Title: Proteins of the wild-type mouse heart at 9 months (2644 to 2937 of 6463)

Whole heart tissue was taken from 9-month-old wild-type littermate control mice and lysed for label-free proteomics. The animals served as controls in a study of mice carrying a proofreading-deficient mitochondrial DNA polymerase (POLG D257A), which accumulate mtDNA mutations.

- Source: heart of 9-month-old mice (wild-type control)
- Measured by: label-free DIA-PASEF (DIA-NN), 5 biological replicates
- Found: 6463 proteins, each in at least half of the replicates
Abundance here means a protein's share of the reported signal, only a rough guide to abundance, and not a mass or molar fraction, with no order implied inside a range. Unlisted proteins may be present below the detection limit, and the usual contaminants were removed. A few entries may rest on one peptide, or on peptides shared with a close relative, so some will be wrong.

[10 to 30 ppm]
- Aacs, Acetoacetyl-CoA synthetase
- Aarsd1, Alanyl-tRNA editing protein Aarsd1
- Abcc3, ATP-binding cassette sub-family C member 3
- Abcc4, ATP-binding cassette sub-family C member 4
- Abcf3, ATP-binding cassette sub-family F member 3
- Abhd5, 1-acylglycerol-3-phosphate O-acyltransferase ABHD5
- Acbd3, Golgi resident protein GCP60
- Acsl5, Long-chain-fatty-acid--CoA ligase 5
- Adi1, Acireductone dioxygenase
- Agfg1, Arf-GAP domain and FG repeat-containing protein 1
- Agps, Alkyldihydroxyacetonephosphate synthase, peroxisomal
- Ahctf1, Protein ELYS
- Aifm2, Ferroptosis suppressor protein 1
- Ak5, Adenylate kinase isoenzyme 5
- Akap13, A-kinase anchor protein 13
- Akap9, A-kinase anchor protein 9
- Akr1c18, Aldo-keto reductase family 1 member C18
- Akt1, RAC-alpha serine/threonine-protein kinase
- Alox12, Polyunsaturated fatty acid lipoxygenase ALOX12
- Anks1a, Ankyrin repeat and SAM domain-containing protein 1A
- Anp32e, Acidic leucine-rich nuclear phosphoprotein 32 family member E
- Apobr, Apolipoprotein B receptor
- Apoc3, Apolipoprotein C-III
- Arhgap18, Rho GTPase-activating protein 18
- Arl1, ADP-ribosylation factor-like protein 1
- Arpc5, Actin-related protein 2/3 complex subunit 5
- Aspn, Asporin
- Atad2, ATPase family AAA domain-containing protein 2
- Atp6v1e1, V-type proton ATPase subunit E 1
- B2m, Beta-2-microglobulin
- Bax, Apoptosis regulator BAX
- Bles03, UPF0696 protein C11orf68 homolog
- Bola2, BolA-like protein 2
- Bsdc1, BSD domain-containing protein 1
- Bst2, Bone marrow stromal antigen 2
- C6, Complement component C6
- C8b, Complement component C8 beta chain
- Ca14, Carbonic anhydrase 14
- Cacnb2, Voltage-dependent L-type calcium channel subunit beta-2
- Cacybp, Calcyclin-binding protein
- Camk2a, Calcium/calmodulin-dependent protein kinase type II subunit alpha
- Card19, Caspase recruitment domain-containing protein 19
- Carhsp1, Calcium-regulated heat stable protein 1
- Cbx3, Chromobox protein homolog 3
- Ccar2, Cell cycle and apoptosis regulator protein 2
- Cd99, CD99 antigen
- Cdc5l, Cell division cycle 5-like protein
- Cdk5rap3, CDK5 regulatory subunit-associated protein 3
- CEFIP, Cardiac-enriched FHL2-interacting protein
- Ciao3, Cytosolic iron-sulfur assembly component 3
- Cnn1, Calponin-1
- Colgalt1, Procollagen galactosyltransferase 1
- Commd3, COMM domain-containing protein 3
- Commd9, COMM domain-containing protein 9
- Cpn1, Carboxypeptidase N catalytic chain
- Cr1l, Complement component receptor 1-like protein
- Csad, Cysteine sulfinic acid decarboxylase
- Cyth1, Cytohesin-1
- Dcaf8, DDB1- and CUL4-associated factor 8
- Dctn4, Dynactin subunit 4
- Ddx3y, ATP-dependent RNA helicase DDX3Y
- Ddx42, ATP-dependent RNA helicase DDX42
- Dek, Protein DEK
- Dhx29, ATP-dependent RNA helicase DHX29
- Diaph2, Protein diaphanous homolog 2
- Dis3l2, DIS3-like exonuclease 2
- Dkc1, H/ACA ribonucleoprotein complex subunit DKC1
- Dnajc3, DnaJ homolog subfamily C member 3
- Dnajc7, DnaJ homolog subfamily C member 7
- Dnajc8, DnaJ homolog subfamily C member 8
- Dock1, Dedicator of cytokinesis protein 1
- Dpm1, Dolichol-phosphate mannosyltransferase subunit 1
- Dpt, Dermatopontin
- Dpyd, Dihydropyrimidine dehydrogenase [NADP(+)]
- Edf1, Endothelial differentiation-related factor 1
- Efl1, Elongation factor-like GTPase 1
- Eif2b4, Translation initiation factor eIF2B subunit delta
- Eif3k, Eukaryotic translation initiation factor 3 subunit K
- Eif6, Eukaryotic translation initiation factor 6
- Elmo1, Engulfment and cell motility protein 1
- Eln, Elastin
- Emc7, Endoplasmic reticulum membrane protein complex subunit 7
- Emc8, ER membrane protein complex subunit 8
- Epdr1, Mammalian ependymin-related protein 1
- Epm2aip1, EPM2A-interacting protein 1
- Ermp1, Endoplasmic reticulum metallopeptidase 1
- Ero1a, ERO1-like protein alpha
- Ewsr1, RNA-binding protein EWS
- Exoc2, Exocyst complex component 2
- F11r, Junctional adhesion molecule A
- F12, Coagulation factor XII
- Fastkd2, FAST kinase domain-containing protein 2, mitochondrial
- Fblim1, Filamin-binding LIM protein 1
- Fbln5, Fibulin-5
- Fbxo22, F-box only protein 22
- Fcsk, L-fucose kinase
- Fhod1, FH1/FH2 domain-containing protein 1
- Fn3krp, Ketosamine-3-kinase
- Fnbp1, Formin-binding protein 1
- Galk2, N-acetylgalactosamine kinase
- Git1, ARF GTPase-activating protein GIT1
- Gmppa, Mannose-1-phosphate guanylyltransferase regulatory subunit alpha
- Gng11, Guanine nucleotide-binding protein G(I)/G(S)/G(O) subunit gamma-11
- Gpat3, Glycerol-3-phosphate acyltransferase 3
- Gpt2, Alanine aminotransferase 2
- Grb14, Growth factor receptor-bound protein 14
- Gsta2, Glutathione S-transferase A2
- Gstt2, Glutathione S-transferase theta-2
- Gstt3, Glutathione S-transferase theta-3
- Gtpbp1, GTP-binding protein 1
- Hal, Histidine ammonia-lyase
- Hbb-y, Hemoglobin subunit epsilon-Y2
- Hdhd3, Haloacid dehalogenase-like hydrolase domain-containing protein 3
- Hmgb3, High mobility group protein B3
- Hsdl1, Inactive hydroxysteroid dehydrogenase-like protein 1
- Hspa12a, Heat shock 70 kDa protein 12A
- Ighv6-3, Immunoglobulin heavy variable 6-3
- Igkv1-117, Immunoglobulin kappa variable 1-117
- Iglv2, LOC207685 protein
- Igtp, Immunity-related GTPase family M protein 3
- Ik, Protein Red
- Inpp5d, Phosphatidylinositol 3,4,5-trisphosphate 5-phosphatase 1
- Itgb2, Integrin beta-2
- Itgb3, Integrin beta-3
- Itm2b, Integral membrane protein 2B
- Itsn2, Intersectin-2
- Kdm1a, Lysine-specific histone demethylase 1A
- Kif2a, Kinesin-like protein KIF2A
- Klc1, Kinesin light chain 1
- Klhdc8a, Kelch domain-containing protein 8A
- Klhl17, Kelch-like protein 17
- Kpna3, Importin subunit alpha-4
- Krt19, Keratin, type I cytoskeletal 19
- Lemd2, LEM domain-containing protein 2
- Lipe, Hormone-sensitive lipase
- Lrrc20, Leucine-rich repeat-containing protein 20
- M6pr, Cation-dependent mannose-6-phosphate receptor
- Man2b1, Lysosomal alpha-mannosidase
- Map1lc3b, Microtubule-associated protein 1 light chain 3 beta
- Map1s, Microtubule-associated protein 1S
- Map2k1, Dual specificity mitogen-activated protein kinase kinase 1
- Mapk9, Mitogen-activated protein kinase 9
- Marchf5, E3 ubiquitin-protein ligase MARCHF5
- Masp2, Mannan-binding lectin serine protease 2
- Mms19, MMS19 nucleotide excision repair protein homolog
- Mndal, Myeloid cell nuclear differentiation antigen-like protein
- Mob1b/Mob1a, MOB kinase activator 1B
- Mon2, Protein MON2 homolog
- Mprip, Myosin phosphatase Rho-interacting protein
- Mre11, Double-strand break repair protein MRE11
- Mrpl2, Large ribosomal subunit protein uL2m
- Mrpl27, Large ribosomal subunit protein bL27m
- Mrps11, Small ribosomal subunit protein uS11m
- Mrps17, Small ribosomal subunit protein uS17m
- Mrps6, Small ribosomal subunit protein bS6m
- Mto1, 5-taurinomethyluridine-[tRNA] synthase subunit MTO1, mitochondrial
- Myadm, Myeloid-associated differentiation marker
- Myg1, MYG1 exonuclease
- Naa50, N-alpha-acetyltransferase 50
- Nans, N-acetylneuraminate-9-phosphate synthase
- Ncapd2, Condensin complex subunit 1
- Ncstn, Nicastrin
- Nek9, Serine/threonine-protein kinase Nek9
- Nfib, Nuclear factor 1 B-type
- Ngp, Neutrophilic granule protein
- Nmral1, NmrA-like family domain-containing protein 1
- Nod2, Nucleotide-binding oligomerization domain-containing protein 2
- Nop58, Nucleolar protein 58
- Nt5c3b, 7-methylguanosine phosphate-specific 5'-nucleotidase
- Nudt16, U8 snoRNA-decapping enzyme
- Nudt3, Diphosphoinositol polyphosphate phosphohydrolase 1
- Nup210, Nuclear pore membrane glycoprotein 210
- Nup214, Nuclear pore complex protein Nup214
- Odr4, Protein odr-4 homolog
- Ogfr, Opioid growth factor receptor
- Otud6b, Deubiquitinase OTUD6B
- Pcdh1, Protocadherin 1
- Pde2a, cGMP-dependent 3',5'-cyclic phosphodiesterase
- Pdia5, Protein disulfide-isomerase A5
- Pdlim3, PDZ and LIM domain protein 3
- Pds5a, Sister chromatid cohesion protein PDS5 homolog A
- Pds5b, Sister chromatid cohesion protein PDS5 homolog B
- Pex1, Peroxisomal ATPase PEX1
- Pex11b, Peroxisomal membrane protein 11B
- Pex5, Peroxisomal targeting signal 1 receptor
- Pfdn1, Prefoldin subunit 1
- Pfdn6, Prefoldin subunit 6
- Pfn2, Profilin-2
- Phka2, Phosphorylase b kinase regulatory subunit alpha, liver isoform
- Pklr, Pyruvate kinase PKLR
- Pkn1, Serine/threonine-protein kinase N1
- Plcb3, 1-phosphatidylinositol 4,5-bisphosphate phosphodiesterase beta-3
- Plcb4, 1-phosphatidylinositol 4,5-bisphosphate phosphodiesterase
- Plekho2, Pleckstrin homology domain-containing family O member 2
- Plod1, Procollagen-lysine,2-oxoglutarate 5-dioxygenase 1
- Plrg1, Pleiotropic regulator 1
- Polr2b, DNA-directed RNA polymerase II subunit RPB2
- Pon2, Serum paraoxonase/arylesterase 2
- Pon3, Serum paraoxonase/lactonase 3
- Ppbp, Chemokine subfamily B Cys-X-Cys
- Ppp2r5d, Serine/threonine-protein phosphatase 2A 56 kDa regulatory subunit
- Ppp3r1, Calcineurin subunit B type 1
- Ppp6c, Serine/threonine-protein phosphatase 6 catalytic subunit
- Prkcd, Protein kinase C delta type
- Prkg1, cGMP-dependent protein kinase 1
- Prkra, Interferon-inducible double-stranded RNA-dependent protein kinase activator A
- Prpf6, Pre-mRNA-processing factor 6
- Prph, Peripherin
- Psmf1, Proteasome inhibitor PI31 subunit
- Ptgs1, Prostaglandin G/H synthase 1
- Ptpmt1, Phosphatidylglycerophosphatase and protein-tyrosine phosphatase 1
- Ptpn23, Tyrosine-protein phosphatase non-receptor type 23
- Ptprj, Receptor-type tyrosine-protein phosphatase eta
- Pxn, Paxillin
- Pygl, Glycogen phosphorylase, liver form
- Qrsl1, Glutamyl-tRNA(Gln) amidotransferase subunit A, mitochondrial
- Rab35, Ras-related protein Rab-35
- Rabep2, Rab GTPase-binding effector protein 2
- Rabgap1, Rab GTPase-activating protein 1
- Rabl6, Rab-like protein 6
- Rad23a, UV excision repair protein RAD23 homolog A
- Rangap1, Ran GTPase-activating protein 1
- Rap2c, Ras-related protein Rap-2c
- Rbp1, Retinol-binding protein 1
- Rela, Transcription factor p65
- Rheb, GTP-binding protein Rheb
- Rida, 2-iminobutanoate/2-iminopropanoate deaminase
- Rpl36a, Large ribosomal subunit protein eL42
- Rps29, Small ribosomal subunit protein uS14
- Rraga, Ras-related GTP-binding protein A
- Saa4, Serum amyloid A-4 protein
- Sbf1, Myotubularin-related protein 5
- Scamp3, Secretory carrier-associated membrane protein 3
- Sec14l2, SEC14-like protein 2
- Sec24a, Protein transport protein Sec24A
- Selenoo, Protein adenylyltransferase SelO, mitochondrial
- Selenop, Selenoprotein P
- Septin4, Septin-4
- Sh3bgrl3, SH3 domain-binding glutamic acid-rich-like protein 3
- Sik3, Serine/threonine-protein kinase SIK3
- Skic8, Superkiller complex protein 8
- Slc25a1, Tricarboxylate transport protein, mitochondrial
- Sltm, SAFB-like transcription modulator
- Sms, Spermine synthase
- Smtn, Smoothelin
- Smyd2, N-lysine methyltransferase SMYD2
- Snap29, Synaptosomal-associated protein 29
- Sntb1, Beta-1-syntrophin
- Snx27, Sorting nexin-27
- Sod3, Extracellular superoxide dismutase [Cu-Zn]
- Stx4, Syntaxin-4
- Stx7, Syntaxin-7
- Stx8, Syntaxin-8
- Stxbp1, Syntaxin-binding protein 1
- Sult1a1, Sulfotransferase 1A1
- Sumo1, Small ubiquitin-related modifier 1
- Supt16h, FACT complex subunit SPT16
- Supt6h, Transcription elongation factor SPT6
- Sypl1, Synaptophysin-like protein 1
- Tapt1, Transmembrane anterior posterior transformation protein 1
- Tbc1d15, TBC1 domain family member 15
- Tcea1, Transcription elongation factor A protein 1
- Them4, Acyl-coenzyme A thioesterase THEM4
- Thnsl1, Threonine synthase-like 1
- Tial1, Nucleolysin TIAR
- Tkfc, Triokinase/FMN cyclase
- Tm9sf3, Transmembrane 9 superfamily member 3
- Tm9sf4, Transmembrane 9 superfamily member 4
- Tma7, Translation machinery-associated protein 7
- Tmed1, Transmembrane emp24 domain-containing protein 1
- Tmed7, Transmembrane emp24 domain-containing protein 7
- Tmem70, Transmembrane protein 70, mitochondrial
- Tmod3, Tropomodulin-3
- Tmod4, Tropomodulin-4
- Trappc11, Trafficking protein particle complex subunit 11
- Trim25, E3 ubiquitin/ISG15 ligase TRIM25
- Tsg101, Tumor susceptibility gene 101 protein
- Tstd3, Thiosulfate sulfurtransferase/rhodanese-like domain-containing protein 3
- Tubb3, Tubulin beta-3 chain
- Twf1, Twinfilin-1
- Ubr3, E3 ubiquitin-protein ligase UBR3
- Ufm1, Ubiquitin-fold modifier 1
- Ufsp2, Ufm1-specific protease 2
- Ugdh, UDP-glucose 6-dehydrogenase
- Uqcr11, Cytochrome b-c1 complex subunit 10
- Usp19, Ubiquitin carboxyl-terminal hydrolase 19
- Vac14, Protein VAC14 homolog
- Vbp1, Prefoldin subunit 3
- Vcpip1, Deubiquitinating protein VCPIP1
- Vps33a, Vacuolar protein sorting-associated protein 33A
- Wasf2, Actin-binding protein WASF2
- Xrcc5, X-ray repair cross-complementing protein 5
- Xrn2, 5'-3' exoribonuclease 2
- Znfx1, NFX1-type zinc finger-containing protein 1